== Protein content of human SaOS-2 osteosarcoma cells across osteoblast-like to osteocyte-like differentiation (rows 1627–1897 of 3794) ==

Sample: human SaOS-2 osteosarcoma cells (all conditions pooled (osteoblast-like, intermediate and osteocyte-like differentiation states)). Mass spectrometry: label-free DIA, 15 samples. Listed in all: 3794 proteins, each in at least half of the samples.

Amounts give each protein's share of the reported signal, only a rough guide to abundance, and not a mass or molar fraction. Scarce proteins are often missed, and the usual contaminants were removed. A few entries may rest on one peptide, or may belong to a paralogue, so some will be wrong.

1627. DENR [O43583]; 100 ppm, found in 13 of 15
1628. NUDCD2 [Q8WVJ2]; 100 ppm
1629. TMEM11 [P17152]; 100 ppm
1630. UPF2 [Q9HAU5]; 100 ppm, found in 14 of 15
1631. HERC4 [Q5GLZ8]; 100 ppm
1632. RRP12 [Q5JTH9]; 100 ppm
1633. SPC24 [Q8NBT2]; 100 ppm
1634. LAMTOR2 [Q9Y2Q5]; 100 ppm
1635. MTA1 [Q13330]; 100 ppm
1636. UBAC2 [Q8NBM4]; 100 ppm, found in 9 of 15
1637. RING1 [Q06587]; 100 ppm
1638. UTP14A [Q9BVJ6]; 100 ppm
1639. COA4 [Q9NYJ1]; 100 ppm
1640. BAG3 [O95817]; 100 ppm
1641. UTP18 [Q9Y5J1]; 100 ppm
1642. DERPC [P0CG12]; 100 ppm
1643. NELFE [P18615]; 100 ppm
1644. DDRGK1 [Q96HY6]; 100 ppm, found in 13 of 15
1645. NPM3 [O75607]; 100 ppm
1646. RCOR2 [Q8IZ40]; 100 ppm
1647. LYSMD2 [Q8IV50]; 100 ppm
1648. GCA [P28676]; 100 ppm
1649. RAB32 [Q13637]; 100 ppm, found in 14 of 15
1650. PTPN23 [Q9H3S7]; 100 ppm
1651. MYO1E [Q12965]; 100 ppm
1652. TBC1D9B [Q66K14]; 99 ppm
1653. THBS2 [P35442]; 99 ppm
1654. RXRB [P28702]; 99 ppm
1655. CLGN [O14967]; 99 ppm, found in 13 of 15
1656. USP7 [Q93009]; 99 ppm
1657. PGK2 [P07205]; 99 ppm, found in 13 of 15
1658. MFSD1 [Q9H3U5]; 99 ppm
1659. MAFG [O15525]; 99 ppm
1660. MPP1 [Q00013]; 99 ppm
1661. PRP4K [Q13523]; 98 ppm
1662. FXYD1 [O00168]; 98 ppm, found in 11 of 15
1663. CCDC124 [Q96CT7]; 98 ppm
1664. FNBP4 [Q8N3X1]; 98 ppm
1665. GNL3L [Q9NVN8]; 98 ppm
1666. CDC42EP3 [Q9UKI2]; 98 ppm
1667. POLR2K [P53803]; 98 ppm, found in 10 of 15
1668. GDF15 [Q99988]; 98 ppm, found in 10 of 15
1669. DBI [P07108]; 98 ppm
1670. ARMCX3 [Q9UH62]; 98 ppm
1671. ENTPD3 [O75355]; 98 ppm
1672. RER1 [O15258]; 98 ppm, found in 14 of 15
1673. MRPL1 [Q9BYD6]; 97 ppm, found in 14 of 15
1674. MKKS [Q9HB66]; 97 ppm, found in 9 of 15
1675. STK3 [Q13188]; 97 ppm
1676. BROX [Q5VW32]; 97 ppm
1677. RINT1 [Q6NUQ1]; 97 ppm, found in 14 of 15
1678. CDC23 [Q9UJX2]; 97 ppm
1679. TMOD3 [Q9NYL9]; 97 ppm
1680. LRRC15 [Q8TF66]; 97 ppm
1681. LRPAP1 [P30533]; 97 ppm
1682. CHID1 [Q9BWS9]; 97 ppm
1683. OSGEPL1 [Q9H4B0]; 97 ppm, found in 11 of 15
1684. ACSS3 [Q9H6R3]; 96 ppm, found in 12 of 15
1685. SNX4 [O95219]; 96 ppm
1686. MMP14 [P50281]; 96 ppm
1687. EIF2B4 [Q9UI10]; 96 ppm
1688. MED21 [Q13503]; 96 ppm
1689. ERGIC1 [Q969X5]; 96 ppm
1690. RNASEH2C [Q8TDP1]; 96 ppm
1691. NUDCD1 [Q96RS6]; 95 ppm
1692. PDXP [Q96GD0]; 95 ppm, found in 13 of 15
1693. PAK1IP1 [Q9NWT1]; 95 ppm
1694. NAP1L5 [Q96NT1]; 95 ppm, found in 14 of 15
1695. MRPL48 [Q96GC5]; 95 ppm, found in 11 of 15
1696. BAG6 [P46379]; 95 ppm
1697. CEBPB [P17676]; 95 ppm
1698. SMN1 [Q16637]; 95 ppm, found in 14 of 15
1699. MYBBP1A [Q9BQG0]; 95 ppm
1700. IRF2BPL [Q9H1B7]; 95 ppm, found in 14 of 15
1701. STAU1 [O95793]; 95 ppm
1702. WDR81 [Q562E7]; 95 ppm, found in 14 of 15
1703. RPP25L [Q8N5L8]; 95 ppm, found in 14 of 15
1704. HDAC1 [Q13547]; 95 ppm
1705. WTAP [Q15007]; 95 ppm
1706. MAGED2 [Q9UNF1]; 95 ppm, found in 11 of 15
1707. MAPRE2 [Q15555]; 95 ppm
1708. SZRD1 [Q7Z422]; 95 ppm, found in 13 of 15
1709. TRIM27 [P14373]; 95 ppm
1710. PPP4R4 [Q6NUP7]; 95 ppm, found in 13 of 15
1711. TERF2IP [Q9NYB0]; 94 ppm
1712. MLLT11 [Q13015]; 94 ppm, found in 14 of 15
1713. ADD3 [Q9UEY8]; 94 ppm
1714. MYDGF [Q969H8]; 94 ppm
1715. MXRA7 [P84157]; 94 ppm
1716. RFX5 [P48382]; 94 ppm, found in 14 of 15
1717. RTL8C [A6ZKI3]; 94 ppm
1718. MAN1A1 [P33908]; 94 ppm, found in 14 of 15
1719. EIF2B1 [Q14232]; 94 ppm
1720. ENPP4 [Q9Y6X5]; 94 ppm
1721. CSK [P41240]; 93 ppm
1722. APMAP [Q9HDC9]; 93 ppm
1723. SERPINB1 [P30740]; 93 ppm
1724. FAM169A [Q9Y6X4]; 93 ppm
1725. FTO [Q9C0B1]; 93 ppm, found in 14 of 15
1726. CUX1 [P39880]; 93 ppm
1727. GNS [P15586]; 92 ppm
1728. HSBP1 [O75506]; 92 ppm
1729. AFG2A [Q8NB90]; 92 ppm
1730. ARID1A [O14497]; 92 ppm
1731. MORC2 [Q9Y6X9]; 92 ppm
1732. KANK2 [Q63ZY3]; 92 ppm
1733. RNASEH2A [O75792]; 92 ppm
1734. STRIP1 [Q5VSL9]; 92 ppm
1735. ATXN10 [Q9UBB4]; 92 ppm
1736. CLUH [A0A494C0R8]; 92 ppm
1737. TBL1X [O60907]; 92 ppm
1738. BRK1 [Q8WUW1]; 91 ppm
1739. PES1 [O00541]; 91 ppm
1740. TMED5 [Q9Y3A6]; 91 ppm
1741. PARVA [Q9NVD7]; 91 ppm, found in 13 of 15
1742. TSPO [P30536]; 91 ppm, found in 11 of 15
1743. MRPS15 [P82914]; 91 ppm, found in 13 of 15
1744. COQ3 [Q9NZJ6]; 91 ppm, found in 10 of 15
1745. ACADS [P16219]; 91 ppm, found in 13 of 15
1746. NUBPL [Q8TB37]; 91 ppm, found in 10 of 15
1747. KRI1 [Q8N9T8]; 91 ppm, found in 14 of 15
1748. ECHDC1 [Q9NTX5]; 91 ppm
1749. IFI44 [Q8TCB0]; 91 ppm, found in 8 of 15
1750. SUGP2 [Q8IX01]; 91 ppm, found in 12 of 15
1751. RMND1 [Q9NWS8]; 91 ppm, found in 11 of 15
1752. COX8A [P10176]; 90 ppm, found in 11 of 15
1753. SEC63 [Q9UGP8]; 90 ppm
1754. TGFB1 [P01137]; 90 ppm
1755. FLOT2 [Q14254]; 90 ppm
1756. RAB6A [P20340]; 90 ppm
1757. ISOC1 [Q96CN7]; 90 ppm
1758. NIT1 [Q86X76]; 90 ppm
1759. PPM1A [P35813]; 90 ppm, found in 14 of 15
1760. EIF1B/EIF1 [O60739]; 90 ppm
1761. YRDC [Q86U90]; 90 ppm
1762. CD320 [Q9NPF0]; 90 ppm
1763. SEPTIN6 [Q14141]; 90 ppm
1764. ILK [Q13418]; 90 ppm
1765. STX4 [Q12846]; 89 ppm, found in 14 of 15
1766. SLC25A12 [O75746]; 89 ppm, found in 13 of 15
1767. PLEC [Q15149]; 89 ppm
1768. PEA15 [Q15121]; 89 ppm
1769. PDCL [Q13371]; 89 ppm
1770. DHX35 [Q9H5Z1]; 89 ppm
1771. POGLUT1 [Q8NBL1]; 89 ppm
1772. TLE5 [Q08117]; 89 ppm
1773. GLIPR2 [Q9H4G4]; 89 ppm
1774. PODXL [O00592]; 89 ppm, found in 12 of 15
1775. KGD4 [P82909]; 88 ppm
1776. MRPS35 [P82673]; 88 ppm, found in 13 of 15
1777. ATAD2 [Q6PL18]; 88 ppm
1778. CHM [P24386]; 88 ppm
1779. MGAT2 [Q10469]; 88 ppm
1780. CSPG4 [Q6UVK1]; 88 ppm
1781. FKBP9 [O95302]; 88 ppm
1782. RFC3 [P40938]; 88 ppm
1783. CTR9 [Q6PD62]; 88 ppm
1784. MRPS30 [Q9NP92]; 88 ppm, found in 14 of 15
1785. MOB2 [Q70IA6]; 88 ppm, found in 10 of 15
1786. STOM [P27105]; 88 ppm
1787. TOMM20 [Q15388]; 88 ppm
1788. TOMM22 [Q9NS69]; 88 ppm
1789. NUDT2 [P50583]; 88 ppm, found in 13 of 15
1790. DCAF13 [Q9NV06]; 88 ppm, found in 14 of 15
1791. SGCD [Q92629]; 88 ppm
1792. SS18L2 [Q9UHA2]; 88 ppm, found in 13 of 15
1793. STAM2 [O75886]; 88 ppm
1794. TPBG [Q13641]; 88 ppm
1795. MNAT1 [P51948]; 88 ppm
1796. PSMD8 [P48556]; 88 ppm
1797. RBM5 [P52756]; 87 ppm
1798. SRPRA [P08240]; 87 ppm, found in 13 of 15
1799. RAB5B [P61020]; 87 ppm
1800. HDHD5 [Q9BXW7]; 87 ppm, found in 13 of 15
1801. OGFOD3 [Q6PK18]; 87 ppm
1802. ADNP [Q9H2P0]; 87 ppm
1803. MTFR1L [Q9H019]; 87 ppm
1804. KDM3B [Q7LBC6]; 87 ppm
1805. VASN [Q6EMK4]; 87 ppm
1806. MLF2 [Q15773]; 86 ppm
1807. MFAP1 [P55081]; 86 ppm
1808. ATPAF1 [Q5TC12]; 86 ppm, found in 12 of 15
1809. YTHDF2 [Q9Y5A9]; 86 ppm
1810. SLIT1 [O75093]; 86 ppm, found in 14 of 15
1811. GTPBP8 [Q8N3Z3]; 86 ppm, found in 11 of 15
1812. USP14 [P54578]; 86 ppm
1813. LOXL2 [Q9Y4K0]; 86 ppm, found in 12 of 15
1814. DHX33 [Q9H6R0]; 86 ppm
1815. GDAP2 [Q9NXN4]; 86 ppm, found in 12 of 15
1816. GLRX [P35754]; 86 ppm
1817. SNF8 [Q96H20]; 86 ppm
1818. TPRKB [Q9Y3C4]; 86 ppm
1819. VSNL1 [P62760]; 86 ppm
1820. FMC1 [Q96HJ9]; 86 ppm, found in 12 of 15
1821. SNX1 [Q13596]; 85 ppm, found in 14 of 15
1822. EXOC3 [O60645]; 85 ppm
1823. TPM2 [A7XZE4]; 85 ppm
1824. NOL11 [Q9H8H0]; 85 ppm
1825. TAB1 [Q15750]; 85 ppm
1826. PPME1 [Q9Y570]; 85 ppm
1827. CDC26 [Q8NHZ8]; 85 ppm
1828. SRSF3 [P84103]; 85 ppm
1829. SPTLC1 [O15269]; 85 ppm, found in 14 of 15
1830. SLC26A6 [Q9BXS9]; 85 ppm, found in 14 of 15
1831. PTGR1 [Q14914]; 85 ppm
1832. EEF1E1 [O43324]; 85 ppm
1833. ZC3H7B [Q9UGR2]; 85 ppm
1834. CNN1 [P51911]; 85 ppm, found in 10 of 15
1835. ANKFY1 [Q9P2R3]; 85 ppm
1836. XPO5 [Q9HAV4]; 84 ppm
1837. UBE2O [Q9C0C9]; 84 ppm
1838. FAHD1 [Q6P587]; 84 ppm, found in 14 of 15
1839. GET4 [Q7L5D6]; 84 ppm, found in 14 of 15
1840. ASRGL1 [Q7L266]; 84 ppm
1841. SPTBN2 [O15020]; 84 ppm
1842. COL22A1 [Q8NFW1]; 84 ppm, found in 11 of 15
1843. CHLSN [Q9BRJ6]; 84 ppm
1844. SPDL1 [Q96EA4]; 84 ppm
1845. POLR3D [P05423]; 84 ppm
1846. IGSF3 [O75054]; 84 ppm, found in 12 of 15
1847. TMLHE [Q9NVH6]; 84 ppm, found in 14 of 15
1848. SNX5 [Q9Y5X3]; 84 ppm, found in 14 of 15
1849. CPNE2 [Q96FN4]; 84 ppm
1850. MAIP1 [Q8WWC4]; 84 ppm, found in 12 of 15
1851. NUDT14 [O95848]; 84 ppm, found in 14 of 15
1852. BCL9 [O00512]; 84 ppm
1853. GLCE [O94923]; 84 ppm, found in 12 of 15
1854. NASP [P49321]; 83 ppm
1855. IRS1 [P35568]; 83 ppm
1856. PDP1 [Q9P0J1]; 83 ppm, found in 14 of 15
1857. GON7 [Q9BXV9]; 83 ppm, found in 14 of 15
1858. KLC2 [Q9H0B6]; 83 ppm
1859. GYS1 [P13807]; 83 ppm
1860. NFIC [P08651]; 83 ppm
1861. FZD7 [O75084]; 83 ppm, found in 10 of 15
1862. RCOR1 [Q9UKL0]; 83 ppm
1863. WIPI2 [Q9Y4P8]; 83 ppm
1864. NIBAN1 [Q9BZQ8]; 83 ppm
1865. YTHDC1 [Q96MU7]; 83 ppm
1866. ATOX1 [O00244]; 83 ppm
1867. BAZ1B [Q9UIG0]; 83 ppm
1868. HSDL1 [Q3SXM5]; 83 ppm, found in 14 of 15
1869. NADK2 [Q4G0N4]; 83 ppm, found in 10 of 15
1870. MINPP1 [Q9UNW1]; 83 ppm
1871. CRELD2 [Q6UXH1]; 82 ppm
1872. TMEM160 [Q9NX00]; 82 ppm, found in 12 of 15
1873. MTX1 [Q13505]; 82 ppm
1874. OSGEP [Q9NPF4]; 82 ppm
1875. CDKN2AIPNL [Q96HQ2]; 82 ppm
1876. GADD45GIP1 [Q8TAE8]; 82 ppm
1877. LNPK [Q9C0E8]; 82 ppm
1878. CAAP1 [Q9H8G2]; 82 ppm, found in 14 of 15
1879. CAB39 [Q9Y376]; 82 ppm
1880. COA6 [Q5JTJ3]; 82 ppm
1881. ISY1 [Q9ULR0]; 82 ppm
1882. GFM1 [Q96RP9]; 82 ppm, found in 14 of 15
1883. IRF2BP2 [Q7Z5L9]; 82 ppm
1884. ATG3 [Q9NT62]; 82 ppm
1885. TAP2 [X5CMH5]; 82 ppm, found in 12 of 15
1886. RAB33B [Q9H082]; 82 ppm
1887. MRPL20 [Q9BYC9]; 82 ppm, found in 10 of 15
1888. MDC1 [Q14676]; 81 ppm
1889. RABL6 [Q3YEC7]; 81 ppm, found in 8 of 15
1890. ASCC2 [Q9H1I8]; 81 ppm, found in 14 of 15
1891. NMD3 [Q96D46]; 81 ppm
1892. THUMPD1 [Q9NXG2]; 81 ppm
1893. PTPN1 [P18031]; 81 ppm
1894. TMEM205 [Q6UW68]; 81 ppm, found in 14 of 15
1895. KRR1 [Q13601]; 81 ppm
1896. GALC [P54803]; 81 ppm
1897. EP300 [Q09472]; 81 ppm, found in 13 of 15